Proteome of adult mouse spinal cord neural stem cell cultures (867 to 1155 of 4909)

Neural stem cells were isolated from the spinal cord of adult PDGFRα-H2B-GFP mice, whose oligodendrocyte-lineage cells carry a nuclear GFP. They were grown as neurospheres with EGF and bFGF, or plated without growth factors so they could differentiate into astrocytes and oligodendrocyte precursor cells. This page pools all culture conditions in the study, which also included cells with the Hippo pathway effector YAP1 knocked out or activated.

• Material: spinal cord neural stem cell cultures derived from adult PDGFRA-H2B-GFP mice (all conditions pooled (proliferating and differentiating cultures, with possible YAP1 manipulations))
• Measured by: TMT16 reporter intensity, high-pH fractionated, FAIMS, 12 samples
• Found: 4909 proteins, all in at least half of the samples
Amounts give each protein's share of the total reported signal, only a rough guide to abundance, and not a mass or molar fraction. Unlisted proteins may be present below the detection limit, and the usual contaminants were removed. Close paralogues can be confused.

867. Ppa2 | 0.03%
868. Snx1 | 0.03%
869. Rps15a | 0.03%
870. Nup205 | 0.03%
871. Cald1 | 0.03%
872. Kif2a | 0.03%
873. Picalm | 0.03%
874. Ppp1r12a | 0.03%
875. Eif3e | 0.03%
876. Hsd17b10 | 0.03%
877. Sf3b4 | 0.03%
878. Hexb | 0.03%
879. Nudt21 | 0.03%
880. Sltm | 0.03%
881. Rpl37a | 0.03%
882. Rps14 | 0.03%
883. Nucb1 | 0.029%
884. Park7 | 0.029%
885. Ruvbl1 | 0.029%
886. Eif4a2 | 0.029%
887. Agl | 0.029%
888. Ap1g1 | 0.029%
889. Pnn | 0.029%
890. Aldh5a1 | 0.029%
891. Tmed10 | 0.029%
892. Bcap31 | 0.029%
893. Sub1 | 0.029%
894. Alcam | 0.029%
895. Mesd | 0.029%
896. Elp2 | 0.029%
897. Pcyt1a | 0.029%
898. Hmgcl | 0.029%
899. Pa2g4 | 0.029%
900. Tjp2 | 0.029%
901. Fam98a | 0.029%
902. Agpat3 | 0.029%
903. Timm50 | 0.029%
904. Ewsr1 | 0.029%
905. Rsu1 | 0.029%
906. H3-3a/H3-5 | 0.029%
907. Tiprl | 0.029%
908. Vapb | 0.029%
909. Cnot1 | 0.029%
910. Hibch | 0.029%
911. Mcm3 | 0.029%
912. Lman2 | 0.029%
913. Map2k1 | 0.029%
914. Dazap1 | 0.028%
915. Rpl38 | 0.028%
916. Polr2a | 0.028%
917. Epb41 | 0.028%
918. Rps17 | 0.028%
919. Pbrm1 | 0.028%
920. Cadm2 | 0.028%
921. Sec61a1 | 0.028%
922. Rangap1 | 0.028%
923. Atp2b1 | 0.028%
924. Kpna3 | 0.028%
925. Hook3 | 0.028%
926. Lsm6 | 0.028%
927. Farsa | 0.028%
928. Sfxn5 | 0.028%
929. Xpo7 | 0.028%
930. Acadsb | 0.028%
931. Vps4b | 0.028%
932. Smc2 | 0.028%
933. Kdm3b | 0.028%
934. Rbm8a | 0.028%
935. Gnas | 0.028%
936. Psma5 | 0.028%
937. Coro1b | 0.028%
938. Eif2a | 0.028%
939. Thumpd1 | 0.028%
940. Phyhipl | 0.028%
941. Twf1 | 0.028%
942. Elob | 0.028%
943. Eif4e | 0.028%
944. Prpf31 | 0.028%
945. RO60 | 0.028%
946. Asah1 | 0.028%
947. Ctsl | 0.027%
948. Itsn1 | 0.027%
949. Tfg | 0.027%
950. Gfm1 | 0.027%
951. Rala | 0.027%
952. Prp4k | 0.027%
953. Actn1 | 0.027%
954. Uqcrb | 0.027%
955. Acp2 | 0.027%
956. Prpf4 | 0.027%
957. Myo1b | 0.027%
958. Abat | 0.027%
959. Htatsf1 | 0.027%
960. Atp5mk | 0.027%
961. Msh2 | 0.027%
962. Ncln | 0.027%
963. Atp6v1c1 | 0.027%
964. Npc2 | 0.027%
965. Erlin2 | 0.027%
966. Lap3 | 0.027%
967. Usp5 | 0.027%
968. Afg3l2 | 0.027%
969. Cyfip1 | 0.027%
970. Oat | 0.027%
971. Nckap1 | 0.027%
972. Nup93 | 0.027%
973. Tubb5 | 0.027%
974. Mvd | 0.027%
975. Ddx23 | 0.027%
976. Cpt1a | 0.027%
977. Fis1 | 0.027%
978. Wars1 | 0.027%
979. Ndufs2 | 0.027%
980. Acat2 | 0.027%
981. Tmem43 | 0.027%
982. Ube2n | 0.027%
983. Rps6ka3 | 0.027%
984. Aifm1 | 0.027%
985. Psmb1 | 0.026%
986. Srp54 | 0.026%
987. Ndufa4 | 0.026%
988. Ube3a | 0.026%
989. Sbds | 0.026%
990. Supt5h | 0.026%
991. Rbm39 | 0.026%
992. Eci2 | 0.026%
993. Stx12 | 0.026%
994. Cherp | 0.026%
995. H2bc26 | 0.026%
996. Aco1 | 0.026%
997. Tmed7 | 0.026%
998. Cdc23 | 0.026%
999. Srp72 | 0.026%
1000. Dctn1 | 0.026%
1001. Slc27a1 | 0.026%
1002. Nfib | 0.026%
1003. Acadm | 0.026%
1004. Dnpep | 0.026%
1005. Ctnnb1 | 0.026%
1006. Phpt1 | 0.026%
1007. Gatad2b | 0.026%
1008. Ap3b1 | 0.026%
1009. U2surp | 0.026%
1010. Cyp51a1 | 0.026%
1011. Cars1 | 0.025%
1012. Acads | 0.025%
1013. Asns | 0.025%
1014. Rpl22l1 | 0.025%
1015. Atad1 | 0.025%
1016. Ndufb5 | 0.025%
1017. Eif3i | 0.025%
1018. Sh3bp4 | 0.025%
1019. Arxes2/Arxes1 | 0.025%
1020. Phf6 | 0.025%
1021. FAM120A | 0.025%
1022. Nomo1 | 0.025%
1023. Gpd1l | 0.025%
1024. Nt5dc2 | 0.025%
1025. Slc6a11 | 0.025%
1026. Ehd1 | 0.025%
1027. Ndufa2 | 0.025%
1028. Nudt5 | 0.025%
1029. Crkl | 0.025%
1030. Pitpna | 0.025%
1031. Luc7l3 | 0.025%
1032. Iws1 | 0.025%
1033. H2az2/H2az1 | 0.025%
1034. Ap3d1 | 0.025%
1035. Ywhag | 0.025%
1036. Vrk1 | 0.025%
1037. Eif5 | 0.025%
1038. Ppp1r7 | 0.025%
1039. Prdx3 | 0.025%
1040. Lrrc47 | 0.025%
1041. Tpp1 | 0.025%
1042. Oga | 0.025%
1043. Pdia6 | 0.024%
1044. Farp1 | 0.024%
1045. Dclk1 | 0.024%
1046. Nova2 | 0.024%
1047. Nop2 | 0.024%
1048. Got1 | 0.024%
1049. Sec22b | 0.024%
1050. Zfr | 0.024%
1051. Rap1gap | 0.024%
1052. Pip4k2b | 0.024%
1053. Gsn | 0.024%
1054. Znf207 | 0.024%
1055. Arf4 | 0.024%
1056. Sec63 | 0.024%
1057. Rps29 | 0.024%
1058. Sgta | 0.024%
1059. Tial1 | 0.024%
1060. Atp6v1e1 | 0.024%
1061. Appl2 | 0.024%
1062. Ppp3ca | 0.024%
1063. Sccpdh | 0.024%
1064. Acaa1a | 0.024%
1065. Bdh1 | 0.024%
1066. Nrdc | 0.024%
1067. Arl3 | 0.024%
1068. Ncam2 | 0.024%
1069. Sod2 | 0.024%
1070. Vwa5a | 0.024%
1071. Rheb | 0.024%
1072. Hars1 | 0.024%
1073. Ncbp1 | 0.024%
1074. Aldh3a2 | 0.023%
1075. Larp7 | 0.023%
1076. Lrrc40 | 0.023%
1077. Pfn2 | 0.023%
1078. Ado | 0.023%
1079. Tpm1 | 0.023%
1080. Pgm3 | 0.023%
1081. Celf1 | 0.023%
1082. Pikfyve | 0.023%
1083. Psme3 | 0.023%
1084. Dnajb1 | 0.023%
1085. Rdh11 | 0.023%
1086. Dnajb4 | 0.023%
1087. Trnt1 | 0.023%
1088. Spr | 0.023%
1089. Arid1a | 0.023%
1090. Snrpa1 | 0.023%
1091. Dlst | 0.023%
1092. Cluh | 0.023%
1093. Adprh | 0.023%
1094. Nup133 | 0.023%
1095. Ugdh | 0.023%
1096. Bpnt1 | 0.023%
1097. Mcm6 | 0.023%
1098. Cstb | 0.023%
1099. Psmd5 | 0.023%
1100. Qars1 | 0.023%
1101. Echdc1 | 0.023%
1102. Itgb1 | 0.023%
1103. Gja1 | 0.022%
1104. Adss2 | 0.022%
1105. Ube2d2/Ube2d2b/Ube2d3 | 0.022%
1106. Mtch2 | 0.022%
1107. Vwa8 | 0.022%
1108. Tpm3 | 0.022%
1109. Setd3 | 0.022%
1110. Stt3a | 0.022%
1111. Pmvk | 0.022%
1112. Dis3 | 0.022%
1113. Rap1b | 0.022%
1114. Ppp1r9b | 0.022%
1115. Actl6a | 0.022%
1116. Itgb8 | 0.022%
1117. Aldh9a1 | 0.022%
1118. Dock7 | 0.022%
1119. Ndufs7 | 0.022%
1120. Elavl4 | 0.022%
1121. Ndufa13 | 0.022%
1122. Cpsf6 | 0.022%
1123. Naxe | 0.022%
1124. Psmc6 | 0.022%
1125. Mta1 | 0.022%
1126. Nipsnap1 | 0.022%
1127. Tfrc | 0.022%
1128. Atp5if1 | 0.022%
1129. Srgap2 | 0.022%
1130. Cd63 | 0.022%
1131. Plec | 0.022%
1132. Zc3h18 | 0.022%
1133. Washc5 | 0.022%
1134. Epdr1 | 0.022%
1135. Ttll12 | 0.022%
1136. D8Ertd738e | 0.021%
1137. Fhl1 | 0.021%
1138. Hmgn3 | 0.021%
1139. Prcp | 0.021%
1140. Sacm1l | 0.021%
1141. Slc25a18 | 0.021%
1142. Cdk5 | 0.021%
1143. Dnajc13 | 0.021%
1144. Septin8 | 0.021%
1145. Ezr | 0.021%
1146. Pea15 | 0.021%
1147. Grb2 | 0.021%
1148. Apmap | 0.021%
1149. Hmgn1 | 0.021%
1150. Rps27l | 0.021%
1151. Akr1b10 | 0.021%
1152. Dhrs1 | 0.021%
1153. Cdc5l | 0.021%
1154. Cbr1 | 0.021%
1155. Ppp4r3a | 0.021%